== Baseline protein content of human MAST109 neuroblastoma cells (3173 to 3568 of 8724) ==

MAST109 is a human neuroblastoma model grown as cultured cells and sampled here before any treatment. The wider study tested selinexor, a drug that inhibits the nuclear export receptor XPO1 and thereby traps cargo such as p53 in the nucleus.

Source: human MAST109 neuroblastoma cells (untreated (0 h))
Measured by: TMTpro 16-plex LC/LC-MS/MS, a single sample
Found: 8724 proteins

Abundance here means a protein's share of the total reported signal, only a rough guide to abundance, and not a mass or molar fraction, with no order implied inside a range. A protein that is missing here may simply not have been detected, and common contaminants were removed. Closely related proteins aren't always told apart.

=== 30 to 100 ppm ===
PC1/MRPS28 fusion protein (A5Y5A3); AP2-associated protein kinase 1 (AAK1); Protein AAR2 homolog (AAR2); Phospholipid-transporting ATPase ABCA3 (ABCA3); Iron-sulfur clusters transporter ABCB7, mitochondrial (ABCB7); Palmitoyl-protein thioesterase ABHD10, mitochondrial (ABHD10); Acyl-CoA-binding domain-containing protein 6 (ACBD6); Acyl-coenzyme A thioesterase 9, mitochondrial (ACOT9); Lysosomal acid phosphatase (ACP2); Neuroblast differentiation-associated protein AHNAK (AHNAK); RAC-gamma serine/threonine-protein kinase (AKT3); GDP-Man:Man(3)GlcNAc(2)-PP-Dol alpha-1,2-mannosyltransferase (ALG11); Dolichyl-phosphate beta-glucosyltransferase (ALG5); Anthrax toxin receptor 2 (ANTXR2); Apoptotic protease-activating factor 1 (APAF1); Amyloid beta precursor protein binding family B member 1 (APBB1); Amyloid-beta precursor protein (APP); Serine/threonine-protein kinase A-Raf (ARAF); Arf-GAP with Rho-GAP domain, ANK repeat and PH domain-containing protein 1 (ARAP1); Rho GTPase-activating protein 12 (ARHGAP12); Rho GTPase-activating protein 21 (ARHGAP21).
Rho guanine nucleotide exchange factor 9 (ARHGEF9); ARL14 effector protein (ARL14EP); Armadillo repeat-containing X-linked protein 3 (ARMCX3); Argininosuccinate lyase (ASL); Autophagy-related protein 16-1 (ATG16L1); Serine-protein kinase ATM (ATM); Renin receptor (ATP6AP2); Autism susceptibility gene 2 protein (AUTS2); cDNA FLJ33914 fis, clone CTONG2016575, highly similar to SON PROTEIN (B3KRA1); cDNA FLJ37148 fis, clone BRACE2025333, highly similar to Homo sapiens Na+/H+ exchange regulatory co-factor (NHERF) mRNA (B3KSV9); cDNA FLJ59535, highly similar to Homo sapiens CaM kinase-like vesicle-associated (CAMKV), mRNA (B4DIG8); cDNA FLJ59542, highly similar to Sad1/unc-84-like protein 2 (B4DIU6); cDNA FLJ51517, moderately similar to Aromatic-L-amino-acid decarboxylase (B4DPL5); Pitrilysin metalloproteinase 1 (B4DRW8); 4'-phosphopantetheine phosphatase (B4DZX1); cDNA FLJ55508, highly similar to Sad1/unc-84-like protein 2 (B4E2A6); cDNA FLJ56561 (B4E2S3); BEN domain-containing protein 3 (BEND3); Bromodomain-containing protein 2 (BRD2); Transcription factor IIIB 90 kDa subunit (BRF1); BRO1 domain-containing protein BROX (BROX).
Bromodomain and WD repeat-containing protein 3 (BRWD3); ER membrane protein complex subunit 7 (C15orf24); Leydig cell tumor 10 kDa protein homolog (C19orf53); UPF0688 protein C1orf174 (C1orf174); SPATA31 subfamily H member 1 (C2orf16); UPF0461 protein C5orf24 (C5orf24); Calcium/calmodulin-dependent protein kinase type 1D (CAMK1D); Calcium/calmodulin-dependent protein kinase kinase 2 (CAMKK2); CaM kinase-like vesicle-associated protein (CAMKV); Cysteine--tRNA ligase, cytoplasmic (CARS1); Caskin-2 (CASKIN2); Coiled-coil domain-containing protein 22 (CCDC22); Coiled-coil domain-containing protein 50 (CCDC50); Coiled-coil domain-containing protein 71L (CCDC71L); Coiled-coil domain-containing protein 85C (CCDC85C); G2/mitotic-specific cyclin-B2 (CCNB2); Cyclin-T1 (CCNT1); Centriolar coiled-coil protein of 110 kDa (CCP110); Copper chaperone for superoxide dismutase (CCS); CD2-associated protein (CD2AP); CDK5 regulatory subunit-associated protein 2 (CDK5RAP2).
Cyclin-dependent kinase 7 (CDK7); CDKN2AIP N-terminal-like protein (CDKN2AIPNL); Centromere protein C (CENPC); CENPC_68411093_781aa; Ceramide synthase 2 (CERS2); Chromodomain-helicase-DNA-binding protein 1 (CHD1); Chromodomain-helicase-DNA-binding protein 6 (CHD6); Charged multivesicular body protein 3 (CHMP3); Chromosome transmission fidelity protein 18 homolog (CHTF18); Chromatin target of PRMT1 protein (CHTOP); Calmegin (CLGN); CAP-Gly domain-containing linker protein 1 (CLIP1); Clavesin-2 (CLVS2); Metal transporter CNNM3 (CNNM3); Contactin-1 (CNTN1); Conserved oligomeric Golgi complex subunit 6 (COG6); COMM domain-containing protein 3 (COMMD3); COP9 signalosome complex subunit 8 (COPS8); Crk-like protein (CRKL); Lysosomal protective protein (CTSA); CUE domain-containing protein 2 (CUEDC2).
Cullin-4A (CUL4A); Pre-mRNA-splicing factor CWC25 homolog (CWC25); Disabled homolog 2-interacting protein (DAB2IP); Probable ATP-dependent RNA helicase DDX28 (DDX28); Probable ATP-dependent RNA helicase DDX47 (DDX47); ATP-dependent RNA helicase DDX51 (DDX51); Dehydrogenase/reductase SDR family member 7 (DHRS7); Pre-mRNA-splicing factor ATP-dependent RNA helicase PRP16 (DHX38); Endoribonuclease Dicer (DICER1); DmX-like protein 1 (DMXL1); DmX-like protein 2 (DMXL2); Dynein axonemal assembly factor 5 (DNAAF5); Uncharacterized protein DOCK8-AS1 (DOCK8-AS1); Putative segment polarity protein dishevelled homolog DVL1P1 (DVL1P1); Eukaryotic translation elongation factor 1 epsilon-1 (EEF1E1); Elongation factor-like GTPase 1 (EFL1); Histone-lysine N-methyltransferase EHMT1 (EHMT1); Zinc phosphodiesterase ELAC protein 2 (ELAC2); ELMO domain-containing protein 2 (ELMOD2); ER membrane protein complex subunit 2 (EMC2); Ribosomal RNA small subunit methyltransferase NEP1 (EMG1).
BRCA2-interacting transcriptional repressor EMSY (EMSY); Protein 4.1 (EPB41); ELKS/Rab6-interacting/CAST family member 1 (ERC1); 3'-5' exoribonuclease 1 (ERI1); Erlin-1 (ERLIN1); ERO1-like protein alpha (ERO1A); Persulfide dioxygenase ETHE1, mitochondrial (ETHE1); EVI5-like protein (EVI5L); Exocyst complex component 6B (EXOC6B); Exocyst complex component 7 (EXOC7); FAST kinase domain-containing protein 2, mitochondrial (FASTKD2); F-box only protein 22 (FBXO22); FK506-binding protein 15 (FKBP15); Protein flightless-1 homolog (FLII); 40S small subunit processome assembly factor 1 (FSAF1); tRNA (cytidine(32)/guanosine(34)-2'-O)-methyltransferase (FTSJ1); GTPase-activating protein and VPS9 domain-containing protein 1 (GAPVD1); Golgi-specific brefeldin A-resistance guanine nucleotide exchange factor 1 (GBF1); Intron Large complex component GCFC2 (GCFC2); Ganglioside-induced differentiation-associated protein 1 (GDAP1); ATPase GET3 (GET3).
Ribosome-releasing factor 2, mitochondrial (GFM2); ADP-ribosylation factor-binding protein GGA1 (GGA1); Geranylgeranyl pyrophosphate synthase (GGPS1); GH3 domain-containing protein (GHDC); Glutathione peroxidase 7 (GPX7); Glutathione S-transferase theta-2B (GSTT2B); General transcription factor IIE subunit 1 (GTF2E1); HAUS augmin-like complex subunit 3 (HAUS3); Host cell factor 2 (HCFC2); HEAT repeat-containing protein 5A (HEATR5A); E3 ubiquitin-protein ligase HECTD3 (HECTD3); Probable E3 ubiquitin-protein ligase HERC1 (HERC1); Protein HEXIM1 (HEXIM1); Homeobox-containing protein 1 (HMBOX1); High mobility group protein B3 (HMGB3); Estradiol 17-beta-dehydrogenase 11 (HSD17B11); Hydroxysteroid dehydrogenase-like protein 2 (HSDL2); Isocitrate dehydrogenase [NAD] subunit gamma, mitochondrial (IDH3G); Immunoglobulin superfamily member 3 (IGSF3); Inhibitor of nuclear factor kappa-B kinase-interacting protein (IKBIP); U3 small nucleolar ribonucleoprotein protein IMP3 (IMP3).
Phosphatidylinositide phosphatase SAC2 (INPP5F); Integrator complex subunit 1 (INTS1); Integrator complex subunit 13 (INTS13); Importin-11 (IPO11); Integrin alpha-V (ITGAV); Inositol 1,4,5-trisphosphate-gated calcium channel ITPR1 (ITPR1); Jerky protein homolog (JRK); Histone acetyltransferase KAT7 (KAT7); BTB/POZ domain-containing protein KCTD12 (KCTD12); Lysine-specific demethylase 3A (KDM3A); Kinase D-interacting substrate of 220 kDa (KIDINS220); Kinesin-like protein KIF14 (KIF14); Kinesin light chain 3 (KLC3); Small kinetochore-associated protein (KNSTRN); Importin subunit alpha-5 (KPNA1); Laminin subunit gamma-1 (LAMC1); Ribosomal biogenesis protein LAS1L (LAS1L); LIM domain-binding protein 1 (LDB1); Galectin-3-binding protein (LGALS3BP); Lon protease homolog 2, peroxisomal (LONP2); Lipopolysaccharide-responsive and beige-like anchor protein (LRBA).
Leucine-rich repeat-containing protein 57 (LRRC57); Leucine-rich repeat-containing protein 58 (LRRC58); Leucine-rich repeat flightless-interacting protein 1 (LRRFIP1); E3 ubiquitin-protein ligase LRSAM1 (LRSAM1); Limbic system-associated membrane protein (LSAMP); Protein LSM12 (LSM12); U6 snRNA-associated Sm-like protein LSm6 (LSM6); LYR motif-containing protein 1 (LYRM1); Leucine zipper transcription factor-like protein 1 (LZTFL1); Leucine zipper putative tumor suppressor 1 (LZTS1); Dual specificity mitogen-activated protein kinase kinase 3 (MAP2K3); MAP7 domain-containing protein 1 (MAP7D1); C-Jun-amino-terminal kinase-interacting protein 3 (MAPK8IP3); MAP kinase-activated protein kinase 2 (MAPKAPK2); MAP kinase-activated protein kinase 3 (MAPKAPK3); Chromatin modification-related protein MEAF6 (MEAF6); Mediator of RNA polymerase II transcription subunit 10 (MED10); eEF1A lysine and N-terminal methyltransferase (METTL13); Alpha-1,6-mannosyl-glycoprotein 2-beta-N-acetylglucosaminyltransferase (MGAT2); Methylated-DNA--protein-cysteine methyltransferase (MGMT); [F-actin]-monooxygenase MICAL3 (MICAL3).
Calcium uptake protein 1, mitochondrial (MICU1); MMS19 nucleotide excision repair protein homolog (MMS19); M-phase phosphoprotein 8 (MPHOSPH8); MAGUK p55 subfamily member 2 (MPP2); Large ribosomal subunit protein bL34m (MRPL34); Large ribosomal subunit protein mL41 (MRPL41); Large ribosomal subunit protein uL29m (MRPL47); Small ribosomal subunit protein uS9m (MRPS9); Myocardin-related transcription factor B (MRTFB); Protein misato homolog 1 (MSTO1); Metal-response element-binding transcription factor 2 (MTF2); Bifunctional methylenetetrahydrofolate dehydrogenase/cyclohydrolase, mitochondrial (MTHFD2); Translation initiation factor IF-2, mitochondrial (MTIF2); Unconventional myosin-Ic (MYO1C); Unconventional myosin-IXb (MYO9B); Nucleus accumbens-associated protein 1 (NACC1); Neuron navigator 1 (NAV1); Neurobeachin (NBEA); NADH dehydrogenase [ubiquinone] iron-sulfur protein 8, mitochondrial (NDUFS8); Neogenin (NEO1); Nuclear factor related to kappa-B-binding protein (NFRKB).
H/ACA ribonucleoprotein complex subunit 2 (NHP2); NF-kappa-B-repressing factor (NKRF); Nucleoside diphosphate kinase 3 (NME3); Nucleolar protein 8 (NOL8); Histone-lysine N-methyltransferase NSD3 (NSD3); tRNA (cytosine(72)-C(5))-methyltransferase NSUN6 (NSUN6); 5'(3')-deoxyribonucleotidase, cytosolic type (NT5C); Cytosolic purine 5'-nucleotidase (NT5C2); NudC domain-containing protein 1 (NUDCD1); Nucleoporin NUP35 (NUP35); Nucleoporin p54 (NUP54); Optineurin (OPTN); Origin recognition complex subunit 2 (ORC2); Origin recognition complex subunit 3 (ORC3); Protein OS-9 (OS9); Protein kinase C and casein kinase substrate in neurons protein 1 (PACSIN1); 4'-phosphopantetheine phosphatase (PANK4); Bifunctional 3'-phosphoadenosine 5'-phosphosulfate synthase 1 (PAPSS1); Partitioning defective 3 homolog (PARD3); Protein PAT1 homolog 1 (PATL1); Propionyl-CoA carboxylase alpha chain, mitochondrial (PCCA).
Pyruvate dehydrogenase phosphatase regulatory subunit, mitochondrial (PDPR); Peflin (PEF1); Peroxisomal biogenesis factor 19 (PEX19); Prefoldin subunit 6 (PFDN6); GPI-N-acetylgalactosamine transferase PGAP4 (PGAP4); Phosphopentomutase (PGM2); PHD finger protein 20-like protein 1 (PHF20L1); PHD finger protein 21B (PHF21B); Histone lysine demethylase PHF8 (PHF8); PIH1 domain-containing protein 1 (PIH1D1); Cytoplasmic phosphatidylinositol transfer protein 1 (PITPNC1); Serine/threonine-protein kinase N1 (PKN1); Plexin-A1 (PLXNA1); PMS1 protein homolog 1 (PMS1); DNA polymerase delta subunit 2 (POLD2); DNA polymerase epsilon subunit 3 (POLE3); DNA-directed RNA polymerase II subunit RPB11-a (POLR2J); DNA-directed RNA polymerase III subunit RPC2 (POLR3B); Ribonucleases P/MRP protein subunit POP1 (POP1); POU domain, class 2, transcription factor 2 (POU2F2); Protein phosphatase 1D (PPM1D).
Phostensin (PPP1R18); Serine/threonine-protein phosphatase 2A 56 kDa regulatory subunit beta isoform (PPP2R5B); Serine/threonine-protein phosphatase 2A 56 kDa regulatory subunit epsilon isoform (PPP2R5E); Serine/threonine-protein phosphatase 4 catalytic subunit (PPP4C); Serine/threonine-protein phosphatase 4 regulatory subunit 2 (PPP4R2); cAMP-dependent protein kinase type II-beta regulatory subunit (PRKAR2B); cAMP-dependent protein kinase catalytic subunit PRKX (PRKX); Pre-mRNA-processing factor 39 (PRPF39); Protein PRRC2B (PRRC2B); Proteasome inhibitor PI31 subunit (PSMF1); Prostaglandin E synthase 2 (PTGES2); Tyrosine-protein phosphatase non-receptor type 9 (PTPN9); Transcriptional regulator protein Pur-beta (PURB); tRNA pseudouridine(38/39) synthase (PUS3); Pseudouridylate synthase 7 homolog (PUS7); Periodic tryptophan protein 1 homolog (PWP1); Band 4.1 (Q59F12); Non-specific serine/threonine protein kinase (Q59FZ4); cDNA FLJ26672 fis, clone MPG03403, highly similar to Ligatin (Hepatocellular carcinoma-associated antigen 56) (Q6ZP26); High mobility group AT-hook protein 1 (Q6ZP45); KH domain-containing RNA-binding protein QKI (QKI).
Glutamyl-tRNA(Gln) amidotransferase subunit A, mitochondrial (QRSL1); Ras-related protein Rab-22A (RAB22A); Ras-related protein Rab-24 (RAB24); Ras-related protein Rab-33B (RAB33B); Ras-related protein Rab-34 (RAB34); Rab GTPase-binding effector protein 1 (RABEP1); Rab9 effector protein with kelch motifs (RABEPK); Geranylgeranyl transferase type-2 subunit alpha (RABGGTA); Retinoic acid-induced protein 1 (RAI1); Ral GTPase-activating protein subunit beta (RALGAPB); Probable arginine--tRNA ligase, mitochondrial (RARS2); Ras GTPase-activating protein 1 (RASA1); Probable RNA-binding protein 19 (RBM19); Receptor expression-enhancing protein 2 (REEP2); Receptor expression-enhancing protein 3 (REEP3); Protein RER1 (RER1); DNA repair protein REV1 (REV1); Rho-related GTP-binding protein RhoC (RHOC); Replication protein A 32 kDa subunit (RPA2); Ribosomal protein uL30-like (RPL7L1); Ribosomal protein S6 kinase alpha-3 (RPS6KA3).
Ribosomal protein S6 kinase beta-1 (RPS6KB1); Ras-related GTP-binding protein A (RRAGA); Lysine-specific demethylase RSBN1L (RSBN1L); Arginine/serine-rich coiled-coil protein 2 (RSRC2); Suppressor APC domain-containing protein 2 (SAPCD2); DNA-binding protein SATB1 (SATB1); Sex comb on midleg-like protein 2 (SCML2); N-terminal kinase-like protein (SCYL1); Septin-4 (SEPTIN4); Small glutamine-rich tetratricopeptide repeat-containing protein beta (SGTB); Protein Shroom2 (SHROOM2); Spindle and kinetochore-associated protein 3 (SKA3); Mitochondrial basic amino acids transporter (SLC25A29); Sodium-dependent neutral amino acid transporter B(0)AT2 (SLC6A15); High affinity cationic amino acid transporter 1 (SLC7A1); Ribosome biogenesis protein SLX9 homolog (SLX9); Mothers against decapentaplegic homolog 4 (SMAD4); Mothers against decapentaplegic homolog 9 (SMAD9); Telomerase-binding protein EST1A (SMG6); Nonsense-mediated mRNA decay factor SMG7 (SMG7); Survival motor neuron protein (SMN1).
Histone-lysine N-methyltransferase SMYD3 (SMYD3); Clathrin coat assembly protein AP180 (SNAP91); Small nuclear ribonucleoprotein-associated proteins B and B' (SNRPB); Sorting nexin-2 (SNX2); Sorting nexin-30 (SNX30); Spermatogenesis-associated protein 31H1 (SPATA31H1); Signal peptidase complex subunit 2 (SPCS2); Serine palmitoyltransferase 2 (SPTLC2); Splicing regulatory glutamine/lysine-rich protein 1 (SREK1); Serine/arginine repetitive matrix protein 3 (SRRM3); Striatin (STRN); Striatin-4 (STRN4); Syntaxin-16 (STX16); Syntaxin-1B (STX1B); SURP and G-patch domain-containing protein 1 (SUGP1); Polycomb protein SUZ12 (SUZ12); Transforming acidic coiled-coil-containing protein 2 (TACC2); Transcription initiation factor TFIID subunit 1 (TAF1); Transcription initiation factor TFIID subunit 7 (TAF7); Phosphatidate cytidylyltransferase, mitochondrial (TAMM41); Transport and Golgi organization protein 6 homolog (TANGO6).
Serine/threonine-protein kinase TAO3 (TAOK3); Protein TASOR (TASOR); F-box-like/WD repeat-containing protein TBL1X (TBL1X); F-box-like/WD repeat-containing protein TBL1XR1 (TBL1XR1); F-box-like/WD repeat-containing protein TBL1Y (TBL1Y); Transducin beta-like protein 2 (TBL2); Tyrosyl-DNA phosphodiesterase 2 (TDP2); Transforming growth factor-beta receptor-associated protein 1 (TGFBRAP1); THO complex subunit 6 (THOC6); Thiamine-triphosphatase (THTPA); tRNA (guanine(6)-N(2))-methyltransferase THUMP3 (THUMPD3); Rho guanine nucleotide exchange factor TIAM1 (TIAM1); Mitochondrial import inner membrane translocase subunit TIM50 (TIMM50); TLE family member 5 (TLE5); Transmembrane protein 245 (TMEM245); Transmembrane protein 87A (TMEM87A); Thioredoxin-related transmembrane protein 4 (TMX4); TOM1-like protein 1 (TOM1L1); Torsin-1A-interacting protein 2 (TOR1AIP2); Trafficking protein particle complex subunit 13 (TRAPPC13); Trafficking protein particle complex subunit 3 (TRAPPC3).
Trafficking protein particle complex subunit 4 (TRAPPC4); Tripartite motif-containing protein 2 (TRIM2); Tripartite motif-containing protein 46 (TRIM46); Telomerase RNA component interacting RNase (TRIR); tRNA (guanine(37)-N(1))-methyltransferase (TRMT5); tRNA (adenine(58)-N(1))-methyltransferase catalytic subunit TRMT61A (TRMT61A); Elongation factor Ts, mitochondrial (TSFM); Tetratricopeptide repeat protein 4 (TTC4); Transcription termination factor 2 (TTF2); TELO2-interacting protein 1 homolog (TTI1); Gamma-tubulin complex component 4 (TUBGCP4); Dolichyl-diphosphooligosaccharide--protein glycosyltransferase subunit TUSC3 (TUSC3); Uracil-DNA glycosylase (UNG); Regulator of nonsense transcripts 3B (UPF3B); Ubiquitin carboxyl-terminal hydrolase 8 (USP8); U3 small nucleolar RNA-associated protein 14 homolog C (UTP14C); Small subunit processome component 20 homolog (UTP20); U3 small nucleolar RNA-associated protein 6 homolog (UTP6); Protein VAC14 homolog (VAC14); Vezatin (VEZT); Vacuolar protein-sorting-associated protein 25 (VPS25).
Syndetin (VPS50); Vacuolar protein sorting-associated protein 72 homolog (VPS72); WAS protein family homolog 2 (WASH2P); WD repeat-containing protein 18 (WDR18); tRNA (guanine-N(7)-)-methyltransferase non-catalytic subunit WDR4 (WDR4); WD repeat-containing protein 47 (WDR47); WD repeat domain phosphoinositide-interacting protein 2 (WIPI2); Serine/threonine-protein kinase WNK4 (WNK4); Xyloside xylosyltransferase 1 (XXYLT1); Zinc finger protein 592 (ZNF592); Zinc finger protein 609 (ZNF609); Zinc finger protein 618 (ZNF618); Cytoplasmic 60S subunit biogenesis factor ZNF622 (ZNF622); Zinc finger protein 724 (ZNF724); Zinc finger protein 85 (ZNF85); Zinc finger protein 91 (ZNF91); Zinc finger protein ZPR1 (ZPR1); Zyxin (ZYX).